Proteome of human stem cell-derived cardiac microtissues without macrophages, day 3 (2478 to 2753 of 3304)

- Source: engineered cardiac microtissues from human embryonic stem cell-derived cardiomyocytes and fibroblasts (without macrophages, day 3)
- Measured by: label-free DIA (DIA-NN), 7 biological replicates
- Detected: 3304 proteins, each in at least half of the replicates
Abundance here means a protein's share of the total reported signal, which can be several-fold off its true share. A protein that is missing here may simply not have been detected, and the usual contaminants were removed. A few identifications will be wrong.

rank	gene	description	share (ppm)	seen_in
2478	TOR1AIP2	Torsin-1A-interacting protein 2	37	7/7
2479	RPS6KA3	Ribosomal protein S6 kinase alpha-3	37	7/7
2480	RAB9A	Ras-related protein Rab-9A	37	6/7
2481	MGLL	Monoglyceride lipase	37	7/7
2482	SELENOF	Selenoprotein F	37	6/7
2483	TBL3	Transducin beta-like protein 3	37	7/7
2484	RBPMS2	RNA-binding protein with multiple splicing 2	37	7/7
2485	DENR	Density-regulated protein	36	7/7
2486	DCAF8	DDB1- and CUL4-associated factor 8	36	7/7
2487	SH3GL1	Endophilin-A2	36	7/7
2488	LETMD1	LETM1 domain-containing protein 1	36	7/7
2489	PDP1	[Pyruvate dehydrogenase [acetyl-transferring]]-phosphatase 1, mitochondrial	36	7/7
2490	UBR3	E3 ubiquitin-protein ligase UBR3	36	7/7
2491	CLYBL	Citramalyl-CoA lyase, mitochondrial	36	7/7
2492	TTC1	Tetratricopeptide repeat protein 1	36	7/7
2493	SMCHD1	Structural maintenance of chromosomes flexible hinge domain-containing protein 1	36	7/7
2494	P3H2	Prolyl 3-hydroxylase 2	36	7/7
2495	COPS7A	COP9 signalosome complex subunit 7a	36	7/7
2496	HCK	Tyrosine-protein kinase HCK	36	7/7
2497	UBE4A	Ubiquitin conjugation factor E4 A	36	7/7
2498	SYNE1	Nesprin-1	36	7/7
2499	GALM	Galactose mutarotase	36	7/7
2500	NPEPL1	Probable aminopeptidase NPEPL1	36	6/7
2501	ITGB1BP2	Integrin beta-1-binding protein 2	36	7/7
2502	PCOLCE	Procollagen C-endopeptidase enhancer 1	36	7/7
2503	ARMC8	Armadillo repeat-containing protein 8	36	7/7
2504	NCSTN	Nicastrin	36	7/7
2505	PWP1	Periodic tryptophan protein 1 homolog	36	7/7
2506	MRPL14	Large ribosomal subunit protein uL14m	36	7/7
2507	SF3A1	Splicing factor 3A subunit 1	36	7/7
2508	ADRM1	Proteasomal ubiquitin receptor ADRM1	36	7/7
2509	ERBB2	Receptor tyrosine-protein kinase erbB-2	36	7/7
2510	THOP1	Thimet oligopeptidase	36	7/7
2511	ZFR	Zinc finger RNA-binding protein	36	7/7
2512	APIP	Methylthioribulose-1-phosphate dehydratase	36	6/7
2513	ATP2B1	Plasma membrane calcium-transporting ATPase 1	36	7/7
2514	PBX1	Pre-B-cell leukemia transcription factor 1	36	7/7
2515	GUK1	Guanylate kinase	36	7/7
2516	ITPA	Inosine triphosphate pyrophosphatase	36	7/7
2517	TOM1	Target of Myb1 membrane trafficking protein	36	7/7
2518	L2HGDH	L-2-hydroxyglutarate dehydrogenase, mitochondrial	35	7/7
2519	ARMC10	Armadillo repeat-containing protein 10	35	7/7
2520	OXA1L	Mitochondrial inner membrane protein OXA1L	35	5/7
2521	ATRN	Attractin	35	7/7
2522	KIF2A	Kinesin-like protein KIF2A	35	7/7
2523	RASA1	Ras GTPase-activating protein 1	35	6/7
2524	FAM210B	Protein FAM210B, mitochondrial	35	7/7
2525	SLC35B2	Adenosine 3'-phospho 5'-phosphosulfate transporter 1	35	7/7
2526	SULT1A1	Sulfotransferase 1A1	35	7/7
2527	PPFIBP1	Liprin-beta-1	35	7/7
2528	IDUA	Alpha-L-iduronidase	35	7/7
2529	NEMF	Ribosome quality control complex subunit NEMF	35	7/7
2530	SYMPK	Symplekin	35	7/7
2531	NUP88	Nuclear pore complex protein Nup88	35	7/7
2532	ACBD3	Golgi resident protein GCP60	35	7/7
2533	STX4	Syntaxin-4	35	7/7
2534	PSMG1	Proteasome assembly chaperone 1	35	4/7
2535	LMO7	LIM domain only protein 7	35	7/7
2536	UTRN	Utrophin	35	7/7
2537	TOR1A	Torsin-1A	35	7/7
2538	SEH1L	Nucleoporin SEH1	35	7/7
2539	SENP3	Sentrin-specific protease 3	35	6/7
2540	FNTB	Protein farnesyltransferase subunit beta	35	7/7
2541	PSIP1	PC4 and SFRS1-interacting protein	35	7/7
2542	CPSF1	Cleavage and polyadenylation specificity factor subunit 1	35	7/7
2543	ADI1	Acireductone dioxygenase	35	7/7
2544	MECR	Enoyl-[acyl-carrier-protein] reductase, mitochondrial	35	7/7
2545	EMC10	ER membrane protein complex subunit 10	35	7/7
2546	PML	Protein PML	35	7/7
2547	MTA2	Metastasis-associated protein MTA2	35	7/7
2548	NUBP2	Cytosolic Fe-S cluster assembly factor NUBP2	35	7/7
2549	NUDT3	Diphosphoinositol polyphosphate phosphohydrolase 1	34	6/7
2550	NIF3L1	NIF3-like protein 1	34	6/7
2551	FKBP7	Peptidyl-prolyl cis-trans isomerase FKBP7	34	7/7
2552	CLTB	Clathrin light chain B	34	7/7
2553	MRC1	Macrophage mannose receptor 1	34	4/7
2554	TSC22D1	TSC22 domain family protein 1	34	7/7
2555	C11orf68	UPF0696 protein C11orf68	34	6/7
2556	PAPSS1	Bifunctional 3'-phosphoadenosine 5'-phosphosulfate synthase 1	34	7/7
2557	PEX14	Peroxisomal membrane protein PEX14	34	7/7
2558	MRPL3	Large ribosomal subunit protein uL3m	34	7/7
2559	GSK3B	Glycogen synthase kinase-3 beta	34	7/7
2560	PRKACB	cAMP-dependent protein kinase catalytic subunit beta	34	7/7
2561	DHRS1	Dehydrogenase/reductase SDR family member 1	34	7/7
2562	TRNT1	CCA tRNA nucleotidyltransferase 1, mitochondrial	34	7/7
2563	SNX27	Sorting nexin-27	34	7/7
2564	SRPRA	Signal recognition particle receptor subunit alpha	34	7/7
2565	PGPEP1	Pyroglutamyl-peptidase 1	34	7/7
2566	WDR37	WD repeat-containing protein 37	34	7/7
2567	EPB41L2	Band 4.1-like protein 2	34	7/7
2568	ALG2	Alpha-1,3/1,6-mannosyltransferase ALG2	34	7/7
2569	ARL2	ADP-ribosylation factor-like protein 2	34	7/7
2570	GFM2	Ribosome-releasing factor 2, mitochondrial	34	7/7
2571	MMS19	MMS19 nucleotide excision repair protein homolog	34	7/7
2572	FABP4	Fatty acid-binding protein, adipocyte	34	5/7
2573	XPNPEP3	Xaa-Pro aminopeptidase 3	34	7/7
2574	ABCB10	ATP-binding cassette sub-family B member 10, mitochondrial	34	7/7
2575	CCDC6	Coiled-coil domain-containing protein 6	34	7/7
2576	ARHGAP35	Rho GTPase-activating protein 35	34	7/7
2577	PIN1	Peptidyl-prolyl cis-trans isomerase NIMA-interacting 1	34	7/7
2578	EPHB3	Ephrin type-B receptor 3	34	7/7
2579	FIS1	Mitochondrial fission 1 protein	34	7/7
2580	WDFY1	WD repeat and FYVE domain-containing protein 1	34	7/7
2581	FEN1	Flap endonuclease 1	33	7/7
2582	DCTD	Deoxycytidylate deaminase	33	7/7
2583	GOPC	Golgi-associated PDZ and coiled-coil motif-containing protein	33	7/7
2584	HIP1	Huntingtin-interacting protein 1	33	7/7
2585	STX16	Syntaxin-16	33	7/7
2586	DHX36	ATP-dependent DNA/RNA helicase DHX36	33	7/7
2587	AKAP13	A-kinase anchor protein 13	33	7/7
2588	FHIT	Bis(5'-adenosyl)-triphosphatase	33	6/7
2589	UCHL5	Ubiquitin carboxyl-terminal hydrolase isozyme L5	33	7/7
2590	DDX24	ATP-dependent RNA helicase DDX24	33	7/7
2591	DCAF7	DDB1- and CUL4-associated factor 7	33	7/7
2592	PRPSAP1	Phosphoribosyl pyrophosphate synthase-associated protein 1	33	7/7
2593	HECTD1	E3 ubiquitin-protein ligase HECTD1	33	7/7
2594	DDRGK1	DDRGK domain-containing protein 1	33	7/7
2595	STRN3	Striatin-3	33	7/7
2596	CDH13	Cadherin-13	33	7/7
2597	SREK1	Splicing regulatory glutamine/lysine-rich protein 1	33	7/7
2598	NKX2-5	Homeobox protein Nkx-2.5	33	7/7
2599	PDCD11	Protein RRP5 homolog	33	7/7
2600	COPS8	COP9 signalosome complex subunit 8	33	7/7
2601	RANBP3	Ran-binding protein 3	33	7/7
2602	ALG9	Alpha-1,2-mannosyltransferase ALG9	33	7/7
2603	PDXDC1	Pyridoxal-dependent decarboxylase domain-containing protein 1	33	7/7
2604	TPBG	Trophoblast glycoprotein	33	7/7
2605	SCO1	Protein SCO1 homolog, mitochondrial	33	7/7
2606	PTRHD1	Putative peptidyl-tRNA hydrolase PTRHD1	33	7/7
2607	SNX17	Sorting nexin-17	32	7/7
2608	NLRX1	NLR family member X1	32	7/7
2609	MTR	Methionine synthase	32	7/7
2610	SNX5	Sorting nexin-5	32	7/7
2611	SF3B5	Splicing factor 3B subunit 5	32	7/7
2612	FKBP11	Peptidyl-prolyl cis-trans isomerase FKBP11	32	7/7
2613	TUSC3	Dolichyl-diphosphooligosaccharide--protein glycosyltransferase subunit TUSC3	32	7/7
2614	ERLIN1	Erlin-1	32	7/7
2615	ISCU	Iron-sulfur cluster assembly enzyme ISCU	32	7/7
2616	SEPTIN6	Septin-6	32	6/7
2617	CCDC51	Mitochondrial potassium channel	32	7/7
2618	GPC6	Glypican-6	32	7/7
2619	GATD1	Glutamine amidotransferase-like class 1 domain-containing protein 1	32	7/7
2620	BCAS2	Pre-mRNA-splicing factor SPF27	32	7/7
2621	YIF1B	Protein YIF1B	32	6/7
2622	CCDC22	Coiled-coil domain-containing protein 22	32	7/7
2623	CLTA	Clathrin light chain A	32	7/7
2624	PXN	Paxillin	32	7/7
2625	WDR44	WD repeat-containing protein 44	32	7/7
2626	ZNF207	BUB3-interacting and GLEBS motif-containing protein ZNF207	32	7/7
2627	CLINT1	Clathrin interactor 1	32	7/7
2628	VPS13C	Intermembrane lipid transfer protein VPS13C	32	6/7
2629	UBFD1	Ubiquitin domain-containing protein UBFD1	32	7/7
2630	SCFD2	Sec1 family domain-containing protein 2	32	7/7
2631	CSTF2	Cleavage stimulation factor subunit 2	32	7/7
2632	LIN7C	Protein lin-7 homolog C	32	7/7
2633	AMPD2	AMP deaminase 2	32	7/7
2634	SART1	U4/U6.U5 tri-snRNP-associated protein 1	32	6/7
2635	CUL7	Cullin-7	32	7/7
2636	FAH	Fumarylacetoacetase	32	7/7
2637	CBX1	Chromobox protein homolog 1	32	7/7
2638	ATP6V1D	V-type proton ATPase subunit D	32	7/7
2639	LCLAT1	Lysocardiolipin acyltransferase 1	32	7/7
2640	EBNA1BP2	Probable rRNA-processing protein EBP2	32	7/7
2641	TNPO3	Transportin-3	32	5/7
2642	PBRM1	Protein polybromo-1	32	7/7
2643	ANTXR1	Anthrax toxin receptor 1	31	6/7
2644	HARS2	Histidine--tRNA ligase, mitochondrial	31	7/7
2645	CHLSN	Protein cholesin	31	7/7
2646	MTOR	Serine/threonine-protein kinase mTOR	31	7/7
2647	HACD1	Very-long-chain (3R)-3-hydroxyacyl-CoA dehydratase 1	31	7/7
2648	TYMP	Thymidine phosphorylase	31	7/7
2649	VAC14	Protein VAC14 homolog	31	7/7
2650	TRIP12	E3 ubiquitin-protein ligase TRIP12	31	7/7
2651	PCYOX1L	Prenylcysteine oxidase 1-like	31	7/7
2652	EXOG	Nuclease EXOG, mitochondrial	31	7/7
2653	JPH2	Junctophilin-2	31	7/7
2654	PLEKHA7	Pleckstrin homology domain-containing family A member 7	31	7/7
2655	TRPM4	Transient receptor potential cation channel subfamily M member 4	31	7/7
2656	CSTF3	Cleavage stimulation factor subunit 3	31	7/7
2657	KIF13A	Kinesin-like protein KIF13A	31	7/7
2658	PGM2L1	Glucose 1,6-bisphosphate synthase	31	7/7
2659	FYCO1	FYVE and coiled-coil domain-containing protein 1	31	7/7
2660	H6PD	GDH/6PGL endoplasmic bifunctional protein	31	7/7
2661	STARD3NL	STARD3 N-terminal-like protein	31	6/7
2662	VPS45	Vacuolar protein sorting-associated protein 45	31	7/7
2663	SLC2A4	Solute carrier family 2, facilitated glucose transporter member 4	31	7/7
2664	WASHC4	WASH complex subunit 4	31	7/7
2665	PPOX	Protoporphyrinogen oxidase	31	7/7
2666	RAB32	Ras-related protein Rab-32	31	7/7
2667	PCYT2	Ethanolamine-phosphate cytidylyltransferase	31	7/7
2668	ARMCX3	Armadillo repeat-containing X-linked protein 3	31	7/7
2669	GADD45GIP1	Large ribosomal subunit protein mL64	31	7/7
2670	NFS1	Cysteine desulfurase	31	7/7
2671	NHP2	H/ACA ribonucleoprotein complex subunit 2	31	7/7
2672	PIR	Pirin	31	6/7
2673	UBE4B	Ubiquitin conjugation factor E4 B	31	6/7
2674	FTSJ3	pre-rRNA 2'-O-ribose RNA methyltransferase FTSJ3	31	7/7
2675	SLC12A9	Solute carrier family 12 member 9	30	7/7
2676	TAB1	TGF-beta-activated kinase 1 and MAP3K7-binding protein 1	30	7/7
2677	TSG101	Tumor susceptibility gene 101 protein	30	7/7
2678	SUPV3L1	ATP-dependent RNA helicase SUPV3L1, mitochondrial	30	7/7
2679	UACA	Uveal autoantigen with coiled-coil domains and ankyrin repeats	30	7/7
2680	PHKA2	Phosphorylase b kinase regulatory subunit alpha, liver isoform	30	6/7
2681	BCKDK	Branched-chain alpha-ketoacid dehydrogenase kinase	30	7/7
2682	CCS	Copper chaperone for superoxide dismutase	30	7/7
2683	NRP1	Neuropilin-1	30	7/7
2684	HCFC1	Host cell factor 1	30	7/7
2685	MRPS11	Small ribosomal subunit protein uS11m	30	7/7
2686	HOMER1	Homer protein homolog 1	30	7/7
2687	NCBP1	Nuclear cap-binding protein subunit 1	30	7/7
2688	CDK11B	Cyclin-dependent kinase 11B	30	7/7
2689	LRRC57	Leucine-rich repeat-containing protein 57	30	6/7
2690	GIPC1	PDZ domain-containing protein GIPC1	30	7/7
2691	MAN2B2	Epididymis-specific alpha-mannosidase	30	7/7
2692	TNS1	Tensin-1	30	7/7
2693	XPOT	Exportin-T	30	7/7
2694	CUL5	Cullin-5	30	7/7
2695	CNTNAP1	Contactin-associated protein 1	30	7/7
2696	EFHD2	EF-hand domain-containing protein D2	30	5/7
2697	ACP5	Tartrate-resistant acid phosphatase type 5	30	6/7
2698	RPS15	Small ribosomal subunit protein uS19	30	6/7
2699	LCMT1	Leucine carboxyl methyltransferase 1	30	7/7
2700	NUDCD1	NudC domain-containing protein 1	30	7/7
2701	SLC25A10	Mitochondrial dicarboxylate carrier	30	7/7
2702	SGTB	Small glutamine-rich tetratricopeptide repeat-containing protein beta	30	7/7
2703	ATP2C1	Calcium-transporting ATPase type 2C member 1	30	7/7
2704	MDN1	Midasin	29	7/7
2705	CARS1	Cysteine--tRNA ligase, cytoplasmic	29	7/7
2706	RABL3	Rab-like protein 3	29	7/7
2707	MMP15	Matrix metalloproteinase-15	29	7/7
2708	AFDN	Afadin	29	7/7
2709	PTPN11	Tyrosine-protein phosphatase non-receptor type 11	29	7/7
2710	ENY2	Transcription and mRNA export factor ENY2	29	6/7
2711	PLXNB2	Plexin-B2	29	7/7
2712	MAK16	Protein MAK16 homolog	29	7/7
2713	SNAPIN	SNARE-associated protein Snapin	29	7/7
2714	NAPG	Gamma-soluble NSF attachment protein	29	7/7
2715	EPS15L1	Epidermal growth factor receptor substrate 15-like 1	29	7/7
2716	CYTH3	Cytohesin-3	29	7/7
2717	BABAM2	BRISC and BRCA1-A complex member 2	29	7/7
2718	AQR	RNA helicase aquarius	29	6/7
2719	APOL2	Apolipoprotein L2	29	7/7
2720	CNKSR1	Connector enhancer of kinase suppressor of ras 1	29	7/7
2721	METAP2	Methionine aminopeptidase 2	29	7/7
2722	GNAQ	Guanine nucleotide-binding protein G(q) subunit alpha	29	5/7
2723	RHEB	GTP-binding protein Rheb	29	7/7
2724	NUP54	Nucleoporin p54	29	7/7
2725	CYP27A1	Sterol 26-hydroxylase, mitochondrial	29	7/7
2726	MYZAP	Myocardial zonula adherens protein	29	6/7
2727	POLR2C	DNA-directed RNA polymerase II subunit RPB3	29	5/7
2728	POFUT2	GDP-fucose protein O-fucosyltransferase 2	29	7/7
2729	PRELP	Prolargin	29	7/7
2730	UNC45A	Protein unc-45 homolog A	29	7/7
2731	NCOA5	Nuclear receptor coactivator 5	29	7/7
2732	MRPS30	Large ribosomal subunit protein mL65	29	7/7
2733	ACSF3	Malonate--CoA ligase ACSF3, mitochondrial	29	7/7
2734	ACAD10	Acyl-CoA dehydrogenase family member 10	29	7/7
2735	LYN	Tyrosine-protein kinase Lyn	29	7/7
2736	TNPO2	Transportin-2	28	6/7
2737	DDX42	ATP-dependent RNA helicase DDX42	28	6/7
2738	ROCK2	Rho-associated protein kinase 2	28	7/7
2739	DST	Dystonin	28	6/7
2740	MRPS5	Small ribosomal subunit protein uS5m	28	7/7
2741	IGBP1	Immunoglobulin-binding protein 1	28	7/7
2742	APP	Amyloid-beta precursor protein	28	7/7
2743	ITPR1	Inositol 1,4,5-trisphosphate-gated calcium channel ITPR1	28	7/7
2744	MOB1B/MOB1A	MOB kinase activator 1B	28	6/7
2745	FBN1	Fibrillin-1	28	6/7
2746	ABTB2	Ankyrin repeat and BTB/POZ domain-containing protein 2	28	6/7
2747	STK3	Serine/threonine-protein kinase 3	28	7/7
2748	XRCC1	DNA repair protein XRCC1	28	7/7
2749	PPIL3	Peptidyl-prolyl cis-trans isomerase-like 3	28	7/7
2750	MRPL48	Large ribosomal subunit protein mL48	28	7/7
2751	TBCEL	Tubulin-specific chaperone cofactor E-like protein	28	7/7
2752	PHKB	Phosphorylase b kinase regulatory subunit beta	28	7/7
2753	RIOX1	Ribosomal oxygenase 1	28	6/7